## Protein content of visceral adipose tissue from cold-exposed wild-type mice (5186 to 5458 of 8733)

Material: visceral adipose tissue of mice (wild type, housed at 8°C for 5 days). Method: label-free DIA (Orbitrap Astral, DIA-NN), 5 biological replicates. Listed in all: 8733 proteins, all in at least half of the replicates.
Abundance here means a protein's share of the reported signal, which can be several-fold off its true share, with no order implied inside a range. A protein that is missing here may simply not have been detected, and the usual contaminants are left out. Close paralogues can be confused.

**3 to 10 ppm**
  Acsl3 (Fatty acid CoA ligase Acsl3)
  Agmo (Alkylglycerol monooxygenase)
  Arhgef18 (Rho guanine nucleotide exchange factor 18)
  Capn5 (Calpain-5)
  Cela2a (Chymotrypsin-like elastase family member 2A)
  Cggbp1 (CGG triplet repeat-binding protein 1)
  Dcun1d2 (DCN1-like protein 2)
  Dennd5a (DENN domain-containing protein 5A)
  Dnase2 (Deoxyribonuclease-2-alpha)
  Dpys (Dihydropyrimidinase)
  Gpr107 (Protein GPR107)
  Hscb (Iron-sulfur cluster co-chaperone protein HscB)
  Ift140 (Intraflagellar transport protein 140 homolog)
  Inpp5f (Phosphatidylinositide phosphatase SAC2)
  Itch (E3 ubiquitin-protein ligase Itchy)
  Kctd21 (BTB/POZ domain-containing protein KCTD21)
  Minpp1 (Multiple inositol polyphosphate phosphatase 1)
  Mlx (Max-like protein X)
  Mphosph6 (M-phase phosphoprotein 6)
  Mpp2 (MAGUK p55 subfamily member 2)
  Naa20 (N-alpha-acetyltransferase 20)
  Naa80 (N-alpha-acetyltransferase 80)
  Ncor1 (Nuclear receptor corepressor 1)
  Phkg2 (Phosphorylase b kinase gamma catalytic chain, liver/testis isoform)
  Plin5 (Perilipin-5)
  Prkrip1 (PRKR-interacting protein 1)
  Proz (Vitamin K-dependent protein Z)
  Pus10 (tRNA pseudouridine synthase Pus10)
  Pwp1 (Periodic tryptophan protein 1 homolog)
  Rab28 (Ras-related protein Rab-28)
  Rbsn (Rabenosyn-5)
  Rnf123 (E3 ubiquitin-protein ligase RNF123)
  Selenon (Selenoprotein N)
  Sesn2 (Sestrin-2)
  Sf3b4 (Splicing factor 3B subunit 4)
  Sipa1l1 (Signal-induced proliferation-associated 1-like protein 1)
  Spg11 (Spatacsin)
  Tbcel (Tubulin-specific chaperone cofactor E-like protein)
  Tfeb (Transcription factor EB)
  Thoc6 (THO complex subunit 6 homolog)
  Tspan6 (Tetraspanin-6)
  Tubgcp2 (Gamma-tubulin complex component 2)
  Ubap1 (Ubiquitin-associated protein 1)
  Ube2v2 (Ubiquitin-conjugating enzyme E2 variant 2)
  Ubr5 (E3 ubiquitin-protein ligase UBR5)
  Wipf1 (WAS/WASL-interacting protein family member 1)

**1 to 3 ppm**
  Aasdhppt (L-aminoadipate-semialdehyde dehydrogenase-phosphopantetheinyl transferase)
  Abcd4 (Lysosomal cobalamin transporter ABCD4)
  Acsm3 (Acyl-coenzyme A synthetase ACSM3, mitochondrial)
  Adcy3 (Adenylate cyclase type 3)
  Adipor2 (Adiponectin receptor protein 2)
  Agrn (Agrin)
  Agxt2 (Alanine--glyoxylate aminotransferase 2, mitochondrial)
  Ahctf1 (Protein ELYS)
  Ak4 (Adenylate kinase 4, mitochondrial)
  Alg10b (Dol-P-Glc:Glc(2)Man(9)GlcNAc(2)-PP-Dol alpha-1,2-glucosyltransferase)
  Alg11 (GDP-Man:Man(3)GlcNAc(2)-PP-Dol alpha-1,2-mannosyltransferase)
  Als2 (Alsin)
  Amdhd1 (Probable imidazolonepropionase)
  Amotl1 (Angiomotin-like protein 1)
  Angptl4 (Angiopoietin-related protein 4)
  Ankrd52 (Serine/threonine-protein phosphatase 6 regulatory ankyrin repeat subunit C)
  Ap4s1 (AP-4 complex subunit sigma-1)
  Apobr (Apolipoprotein B receptor)
  Arhgap27 (Rho GTPase-activating protein 27)
  Arih2 (E3 ubiquitin-protein ligase ARIH2)
  Arl6 (ADP-ribosylation factor-like protein 6)
  Atg101 (Autophagy-related protein 101)
  Atxn3 (Ataxin-3)
  B3gat3 (Galactosylgalactosylxylosylprotein 3-beta-glucuronosyltransferase 3)
  Bet1l (BET1-like protein)
  Bfar (Bifunctional apoptosis regulator)
  Blnk (B-cell linker protein)
  Bloc1s3 (Biogenesis of lysosome-related organelles complex 1 subunit 3)
  Brix1 (Ribosome biogenesis protein BRX1 homolog)
  C1ra (Complement C1r-A subcomponent)
  Camkk2 (Calcium/calmodulin-dependent protein kinase kinase 2)
  Camsap2 (Calmodulin-regulated spectrin-associated protein 2)
  Carnmt1 (Carnosine N-methyltransferase)
  Cbfb (Core-binding factor subunit beta)
  Cblb (E3 ubiquitin-protein ligase CBL-B)
  Cc2d1a (Coiled-coil and C2 domain-containing protein 1A)
  Ccdc43 (Coiled-coil domain-containing protein 43)
  Cdk2 (Cyclin-dependent kinase 2)
  Celsr3 (Cadherin EGF LAG seven-pass G-type receptor 3)
  Cers5 (Ceramide synthase 5)
  Cfap36 (Cilia- and flagella-associated protein 36)
  Chst12 (Carbohydrate sulfotransferase 12)
  Chuk (Inhibitor of nuclear factor kappa-B kinase subunit alpha)
  Cnep1r1 (Nuclear envelope phosphatase-regulatory subunit 1)
  Cpa3 (Mast cell carboxypeptidase A)
  Cpne8 (Copine-8)
  Crnkl1 (Crooked neck-like protein 1)
  Ctdp1 (RNA polymerase II subunit A C-terminal domain phosphatase)
  Ctsk (Cathepsin K)
  Cux1 (Homeobox protein cut-like 1)
  Cyp2b10 (Cytochrome P450 2B10)
  Cyp2c29 (Cytochrome P450 2C29)
  Cyp7b1 (Cytochrome P450 7B1)
  Dcaf11 (DDB1- and CUL4-associated factor 11)
  Dennd4b (DENN domain-containing protein 4B)
  Dhcr24 (Delta(24)-sterol reductase)
  Dhx58 (ATP-dependent RNA helicase DHX58)
  Dmpk (Myotonin-protein kinase)
  Dnaja4 (DnaJ homolog subfamily A member 4)
  Dnajc24 (DnaJ homolog subfamily C member 24)
  Dnmt1 (DNA (cytosine-5)-methyltransferase 1)
  Dstyk (Dual serine/threonine and tyrosine protein kinase)
  Dvl1 (Segment polarity protein dishevelled homolog DVL-1)
  Dync2h1 (Cytoplasmic dynein 2 heavy chain 1)
  Efna5 (Ephrin-A5)
  Egln1 (Egl nine homolog 1)
  Eif4e3 (Eukaryotic translation initiation factor 4E type 3)
  Epx (Eosinophil peroxidase)
  Evi5 (Ecotropic viral integration site 5 protein)
  Exog (Nuclease EXOG, mitochondrial)
  Fam107b (Protein FAM107B)
  Fam151b (Protein FAM151B)
  Fes (Tyrosine-protein kinase Fes/Fps)
  Fhit (Bis(5'-adenosyl)-triphosphatase)
  Fndc3a (Fibronectin type-III domain-containing protein 3A)
  Fyn (Tyrosine-protein kinase Fyn)
  Fzd1 (Frizzled-1)
  Gabarapl1 (Gamma-aminobutyric acid receptor-associated protein-like 1)
  Gatad2b (Transcriptional repressor p66-beta)
  Gdpd1 (Lysophospholipase D GDPD1)
  Ghr (Growth hormone receptor)
  Gimap1 (GTPase IMAP family member 1)
  Glb1l (Beta-galactosidase-1-like protein)
  Glce (D-glucuronyl C5-epimerase)
  Glyr1 (Cytokine-like nuclear factor N-PAC)
  Gnptab (N-acetylglucosamine-1-phosphotransferase subunits alpha/beta)
  Gpn3 (GPN-loop GTPase 3)
  Grb10 (Growth factor receptor-bound protein 10)
  Gspt2 (Eukaryotic peptide chain release factor GTP-binding subunit ERF3B)
  Hemk2 (Methyltransferase HEMK2)
  Hps5 (BLOC-2 complex member HPS5)
  Ighv1-84 (Immunoglobulin heavy variable 1-84)
  Immp2l (Mitochondrial inner membrane protease subunit 2)
  Ipo13 (Importin-13)
  Ipo8 (Importin-8)
  Irf2bpl (Probable E3 ubiquitin-protein ligase IRF2BPL)
  Itfg2 (KICSTOR complex protein ITFG2)
  Kcmf1 (E3 ubiquitin-protein ligase KCMF1)
  Kif21a (Kinesin-like protein KIF21A)
  Lacc1 (Purine nucleoside phosphorylase LACC1)
  Lats1 (Serine/threonine-protein kinase LATS1)
  Lep (Leptin)
  Leprot (Leptin receptor gene-related protein)
  Lgalsl (Galectin-related protein)
  Limk2 (LIM domain kinase 2)
  Lipt2 (Octanoyl-[acyl-carrier-protein]:protein N-octanoyltransferase LIPT2, mitochondrial)
  Lrp2 (Low-density lipoprotein receptor-related protein 2)
  Ly9 (T-lymphocyte surface antigen Ly-9)
  Mad1l1 (Mitotic spindle assembly checkpoint protein MAD1)
  Map3k4 (Mitogen-activated protein kinase kinase kinase 4)
  Mapk12 (Mitogen-activated protein kinase 12)
  Mbp (Myelin basic protein)
  Mcm7 (DNA replication licensing factor MCM7)
  Meaf6 (Chromatin modification-related protein MEAF6)
  Micu2 (Calcium uptake protein 2, mitochondrial)
  Mid2 (Probable E3 ubiquitin-protein ligase MID2)
  Mpo (Myeloperoxidase)
  Mras (Ras-related protein M-Ras)
  Mrpl23 (Large ribosomal subunit protein uL23m)
  Mrpl33 (Large ribosomal subunit protein bL33m)
  Mrpl54 (Large ribosomal subunit protein mL54)
  Ms4a4d (Membrane-spanning 4-domains subfamily A member 4D)
  Mtfp1 (Mitochondrial fission process protein 1)
  Mthfr (Methylenetetrahydrofolate reductase (NADPH))
  Myorg (Myogenesis-regulating glycosidase)
  Naa30 (N-alpha-acetyltransferase 30)
  Naa35 (N-alpha-acetyltransferase 35, NatC auxiliary subunit)
  Ncbp3 (Nuclear cap-binding protein subunit 3)
  Ndufab1 (Acyl carrier protein, mitochondrial)
  Nos1ap (Carboxyl-terminal PDZ ligand of neuronal nitric oxide synthase protein)
  Notch3 (Neurogenic locus notch homolog protein 3)
  Nrm (Nurim)
  Nt5c3b (7-methylguanosine phosphate-specific 5'-nucleotidase)
  Nup62 (Nuclear pore glycoprotein p62)
  Ocrl (Inositol polyphosphate 5-phosphatase OCRL)
  Ophn1 (Oligophrenin-1)
  Pdcl (Phosducin-like protein)
  Pdzrn3 (E3 ubiquitin-protein ligase PDZRN3)
  Pex10 (Peroxisome biogenesis factor 10)
  Phykpl (5-phosphohydroxy-L-lysine phospho-lyase)
  Pi16 (Peptidase inhibitor 16)
  Pitpnc1 (Cytoplasmic phosphatidylinositol transfer protein 1)
  Pitpnm2 (Membrane-associated phosphatidylinositol transfer protein 2)
  Pla2r1 (Secretory phospholipase A2 receptor)
  Plaur (Urokinase plasminogen activator surface receptor)
  Plcd3 (1-phosphatidylinositol 4,5-bisphosphate phosphodiesterase delta-3)
  Plekha7 (Pleckstrin homology domain-containing family A member 7)
  Polr2g (DNA-directed RNA polymerase II subunit RPB7)
  Ppan (Suppressor of SWI4 1 homolog)
  Ppp1r11 (E3 ubiquitin-protein ligase PPP1R11)
  Ppp1r13l (RelA-associated inhibitor)
  Ppp4r2 (Serine/threonine-protein phosphatase 4 regulatory subunit 2)
  Prkab2 (5'-AMP-activated protein kinase subunit beta-2)
  Procr (Endothelial protein C receptor)
  Prrx1 (Paired mesoderm homeobox protein 1)
  Psmg2 (Proteasome assembly chaperone 2)
  Psmg3 (Proteasome assembly chaperone 3)
  Ptms (Parathymosin)
  Ptpre (Receptor-type tyrosine-protein phosphatase epsilon)
  Ptprj (Receptor-type tyrosine-protein phosphatase eta)
  Pyhin1 (Pyrin and HIN domain-containing protein 1)
  Q80WR5 (UPF0688 protein C1orf174 homolog)
  Rab3b (Ras-related protein Rab-3B)
  Rab43 (Ras-related protein Rab-43)
  Rad21 (Double-strand-break repair protein rad21 homolog)
  Rap2a (Ras-related protein Rap-2a)
  Rfc4 (Replication factor C subunit 4)
  Rgs18 (Regulator of G-protein signaling 18)
  Rhag (Ammonium transporter Rh type A)
  Rhbdf1 (Inactive rhomboid protein 1)
  Rhbdf2 (Inactive rhomboid protein 2)
  Rhod (Rho-related GTP-binding protein RhoD)
  Rhoj (Rho-related GTP-binding protein RhoJ)
  Rin3 (Ras and Rab interactor 3)
  Riok3 (Serine/threonine-protein kinase RIO3)
  Rnf121 (E3 ubiquitin ligase Rnf121)
  Rnf5 (E3 ubiquitin-protein ligase RNF5)
  Rnft1 (E3 ubiquitin-protein ligase RNFT1)
  Rufy2 (RUN and FYVE domain-containing protein 2)
  Sav1 (Protein salvador homolog 1)
  Scai (Protein SCAI)
  Sdhaf3 (Succinate dehydrogenase assembly factor 3, mitochondrial)
  Septin1 (Septin-1)
  Serinc3 (Serine incorporator 3)
  Sfrp5 (Secreted frizzled-related protein 5)
  Slc2a8 (Solute carrier family 2, facilitated glucose transporter member 8)
  Slc35a3 (UDP-N-acetylglucosamine transporter)
  Slc43a1 (Large neutral amino acids transporter small subunit 3)
  Slc5a3 (Sodium/myo-inositol cotransporter)
  Smap (Small acidic protein)
  Smtn (Smoothelin)
  Smurf2 (E3 ubiquitin-protein ligase SMURF2)
  Snx30 (Sorting nexin-30)
  Spag7 (Sperm-associated antigen 7)
  Srsf9 (Serine/arginine-rich splicing factor 9)
  Sting1 (Stimulator of interferon genes protein)
  Strada (STE20-related kinase adapter protein alpha)
  Sugct (Succinyl-CoA:glutarate CoA-transferase)
  Sulf2 (Extracellular sulfatase Sulf-2)
  Supt7l (STAGA complex 65 subunit gamma)
  Sytl2 (Synaptotagmin-like protein 2)
  Szt2 (KICSTOR complex protein SZT2)
  Tamm41 (Phosphatidate cytidylyltransferase, mitochondrial)
  Tefm (Transcription elongation factor, mitochondrial)
  Thada (tRNA (32-2'-O)-methyltransferase regulator THADA)
  Tlr7 (Toll-like receptor 7)
  Tlr9 (Toll-like receptor 9)
  Tmod2 (Tropomodulin-2)
  Tomm40l (Mitochondrial import receptor subunit TOM40B)
  Traf2 (TNF receptor-associated factor 2)
  Tram2 (Translocating chain-associated membrane protein 2)
  Tsc2 (Tuberin)
  Ttc9c (Tetratricopeptide repeat protein 9C)
  Ube2g1 (Ubiquitin-conjugating enzyme E2 G1)
  Ube3b (Ubiquitin-protein ligase E3B)
  Ubtd2 (Ubiquitin domain-containing protein 2)
  Vipas39 (Spermatogenesis-defective protein 39 homolog)
  Wapl (Wings apart-like protein homolog)
  Washc3 (WASH complex subunit 3)
  Wdr48 (WD repeat-containing protein 48)
  Wdtc1 (WD and tetratricopeptide repeats protein 1)
  Xpo4 (Exportin-4)
  Ylpm1 (YLP motif-containing protein 1)
  Ythdc2 (3'-5' RNA helicase YTHDC2)
  Zfyve26 (Zinc finger FYVE domain-containing protein 26)
  Znf22 (Zinc finger protein 22)
  Znf326 (DBIRD complex subunit ZNF326)